== Arabidopsis thaliana GAPA1 – Glyceraldehyde-3-phosphate dehydrogenase GAPA1, chloroplastic [P25856] ==

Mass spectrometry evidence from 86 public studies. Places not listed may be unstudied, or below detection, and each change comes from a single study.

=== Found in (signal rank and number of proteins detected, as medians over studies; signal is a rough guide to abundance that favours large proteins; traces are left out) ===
seedling (Arabidopsis thaliana with Actinacidiphila bryophytorum); rank 10 of 2400 (1 study)
seedling (Arabidopsis thaliana with Actinacidiphila cocklensis); rank 13 of 2400 (1 study)
rosette; rank 21 of 2500 (5 studies, 8 to 43)
whole plant; rank 36 of 4600 (5 studies, 8 to 240)
leaf; rank 26 of 2100 (17 studies, middle half 15 to 60)
shoot; rank 42 of 4100 (6 studies, 16 to 370)
seedling; rank 42 of 3800 (20 studies, middle half 28 to 61)
leaf epidermis (Arabidopsis thaliana with Fusarium graminearum); rank 71 of 3600 (1 study)
leaf epidermis; rank 99 of 3700 (1 study)
dry seed; rank 150 of 2800 (1 study)
seed; rank 130 of 1400 (3 studies, 95 to 240)
mature pollen; rank 220 of 3700 (1 study)
embryo; rank 660 of 1900 (1 study)
root; rank 1300 of 6600 (5 studies, 4 to 2500)
cultured cells; rank 1300 of 4700 (2 studies, 1100 to 1400)
cell suspension culture; rank 1500 of 4800 (1 study)
phyllosphere (Methylobacterium extorquens with Arabidopsis thaliana); rank 1300 of 2200 (1 study)

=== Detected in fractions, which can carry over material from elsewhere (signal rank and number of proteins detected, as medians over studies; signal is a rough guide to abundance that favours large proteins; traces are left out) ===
leaf, apoplastic fluid; rank 18 of 1300 (1 study)
leaf, cell wall; rank 28 of 2300 (1 study)
leaf nuclei, nuclear extract; rank 25 of 1600 (1 study)
leaf, ammonium sulfate fraction; rank 25 of 1300 (1 study)
leaf, chloroplasts; rank 36 of 1400 (1 study)
leaf, Golgi apparatus; rank 36 of 730 (1 study)
leaf, membranes; rank 70 of 2000 (2 studies, 23 to 120)
leaf apoplast, apoplastic fluid (Arabidopsis thaliana with Albugo laibachii); rank 120 of 2000 (1 study)
leaf, lipid droplets; rank 34 of 140 (1 study)
cotyledon, soluble fraction; rank 150 of 1800 (1 study)
chloroplasts; rank 160 of 2000 (2 studies, 79 to 240)
hypocotyl, membranes; rank 120 of 910 (1 study)
leaf apoplast, apoplastic fluid; rank 190 of 1800 (1 study)
shoot, thylakoids; rank 240 of 2600 (1 study)
inflorescence, nuclei-enriched extract; rank 320 of 3200 (1 study)
leaf apoplast, apoplastic fluid (Arabidopsis thaliana with Albugo candida); rank 330 of 2000 (1 study)
leaf, thylakoid membranes; rank 320 of 1600 (2 studies, 140 to 490)
cell suspension culture, soluble fraction; rank 620 of 6000 (1 study)
hypocotyl, cytosol; rank 610 of 2900 (1 study)

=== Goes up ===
72 h vs 48 h after imbibition — seeds of Arabidopsis thaliana Col-0 — 2.1x (n=3)
8 h white light vs 0 h (etiolated) — whole seedlings of Arabidopsis thaliana Col-0 grown 3 days in the dark — 1.6x (n=3)
12 h white light vs 0 h (etiolated) — whole seedlings of Arabidopsis thaliana Col-0 grown 3 days in the dark — 2x (n=3)
24 h white light vs 0 h (etiolated) — whole seedlings of Arabidopsis thaliana Col-0 grown 3 days in the dark — 5.5x (n=3)
48 h white light vs 0 h (etiolated) — whole seedlings of Arabidopsis thaliana Col-0 grown 3 days in the dark — 11x (n=3); this study has 2 more such comparisons
light-grown vs dark-grown — Arabidopsis thaliana cell suspension cultures — 7.1x (n=4)

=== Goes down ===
gun1-101 clpc1 double mutant (20 days) vs wild type (11 days) — seedlings of Arabidopsis thaliana Col-0 — 2.3x (n=3)
bpg2 mutant with heterozygous uS10c deletion vs wild type — 3-day-old Arabidopsis thaliana seedlings — 2.5x (n=3)
150 mM NaCl for 2 days vs untreated, in Col-0 — seedlings of Arabidopsis thaliana Col-0 — 2.1x (n=3)
lincomycin vs untreated, in Col-0 — 6-day-old Arabidopsis thaliana Col-0 seedlings — 22x (n=3)
lincomycin vs untreated, in gun1-102 mutant — 6-day-old Arabidopsis thaliana gun1-102 mutant seedlings — 8.7x (n=3)
var1-1 mutant vs wild type, under cold stress at 12 °C — whole Arabidopsis thaliana plants — 2x (n=3)
proUBQ10::sfGFP-MfnG (OMY-producing) vs wild type — shoots of 14-day-old Arabidopsis thaliana seedlings grown on MS Gelzan plates — 1.5x (n=3)
nitrogen starvation vs control with nitrogen — Arabidopsis thaliana Col-0 plants — 1.7x (n=4)
nitrogen starvation vs control with nitrogen, in atg5 knockout — Arabidopsis thaliana plants — 1.6x (n=4)

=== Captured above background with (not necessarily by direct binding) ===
YFP-RH3 pull-down vs untransformed control, Pst DC3000 (HopZ1a) inoculated — anti-GFP pull-downs from leaves of adult Arabidopsis thaliana plants inoculated with Pseudomonas syringae pv. tomato DC3000 (HopZ1a) — 3.4x (n=3)
SWP73A-YFP pull-down vs YFP-only control — anti-GFP pull-downs from three-week-old Arabidopsis thaliana plants — 3.4x (n=6)
SWP73B-YFP pull-down vs YFP-only control — anti-GFP pull-downs from three-week-old Arabidopsis thaliana plants — 2.7x (n=6)
ERC1-TurboID pull-down vs TurboID alone — streptavidin pull-downs of biotinylated proteins from Arabidopsis thaliana seedlings expressing TurboID — 3.3x (n=3)
RGA-TurboID pull-down vs GFP-TurboID control — streptavidin pull-downs from Arabidopsis thaliana seedlings expressing RGA-TurboID vs streptavidin pull-downs from Arabidopsis thaliana seedlings expressing GFP-TurboID — 2.8x (n=3)
ACINUS-VENUS-TurboID pull-down vs YFP-TurboID control pull-down — anti-GFP pull-downs from nucleus-enriched extracts of 10-day-old Arabidopsis thaliana seedlings — 2.1x (n=3)

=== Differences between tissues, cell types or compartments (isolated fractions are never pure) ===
purified trichomes vs trichome-depleted leaf — Arabidopsis thaliana — 11x lower (n=4)